## C17h5orf24 Similar to human chromosome 5 open reading frame 24, Rattus norvegicus [M0R469]

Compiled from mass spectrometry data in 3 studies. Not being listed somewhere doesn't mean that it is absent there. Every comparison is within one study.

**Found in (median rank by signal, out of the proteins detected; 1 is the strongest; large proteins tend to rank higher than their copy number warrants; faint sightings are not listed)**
* glomerulus [#2400 of 6200 (1 study)]
* kidney tubules [#3200 of 5900 (1 study)]
* neurointermediate lobe of pituitary [#4600 of 7000 (1 study)]
* INS-1E cells [#6000 of 10000 (1 study)]

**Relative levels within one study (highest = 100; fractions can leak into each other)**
* fractions of INS-1E cells: membranes 100, nucleus 69, whole 29, cytoplasm 9

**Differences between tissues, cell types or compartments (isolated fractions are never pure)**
* Rattus norvegicus INS-1E cells | membrane fraction vs total lysate | 2.7× higher (n=3)
* Rattus norvegicus INS-1E cells | nucleus vs total lysate | 2.1× higher (n=3)